LYNX1 – Ly-6/neurotoxin-like protein 1, Macaca mulatta

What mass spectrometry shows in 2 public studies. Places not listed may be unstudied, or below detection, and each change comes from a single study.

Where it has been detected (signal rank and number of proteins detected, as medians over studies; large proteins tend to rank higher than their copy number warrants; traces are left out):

cerebrospinal fluid | no. 230 of 750 (1 study)
supramarginal gyrus | no. 660 of 6200 (1 study)
hippocampus | no. 700 of 5800 (1 study)
frontal pole | no. 940 of 6000 (1 study)
aortic arch | no. 1400 of 4800 (1 study)
hypothalamus | no. 1600 of 6100 (1 study)
carotid artery | no. 1700 of 4500 (1 study)
superior temporal gyrus | no. 3700 of 6000 (1 study)